**Pseudomonas aeruginosa PA4606 CstA N-terminal domain-containing protein**

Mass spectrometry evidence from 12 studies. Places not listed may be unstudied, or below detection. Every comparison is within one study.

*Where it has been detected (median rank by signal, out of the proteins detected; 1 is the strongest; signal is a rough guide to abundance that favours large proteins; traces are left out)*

cultured cells (Pseudomonas aeruginosa with Pseudomonas phage WCHPA-P1)  #560 of 3400 (1 study)
cultured cells  #900 of 2800 (9 studies, middle half 630 to 1300)
intracellular in epithelial cells (Pseudomonas aeruginosa with Homo sapiens)  #1300 of 4200 (1 study)
cultured cells (Pseudomonas aeruginosa with Pseudomonas phage phiKZ)  #1400 of 3000 (2 studies, 1200 to 1500)

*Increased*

Pseudomonas aeruginosa clinical isolate LESB58 grown in cation-adjusted Mueller-Hinton broth | carbenicillin (4 h) vs untreated 4 h control | 1.6-fold (n=4)

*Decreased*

Pseudomonas aeruginosa cultured in LB medium to early stationary phase | oxaborole-resistant mutant 7 vs wild type | 1.6-fold (n=4)

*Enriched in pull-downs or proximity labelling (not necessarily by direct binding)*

probe-labelled, biotin-enriched proteins from Pseudomonas aeruginosa PAO1 cells | heme probe IW02 vs DMSO | 2.2-fold (n=4)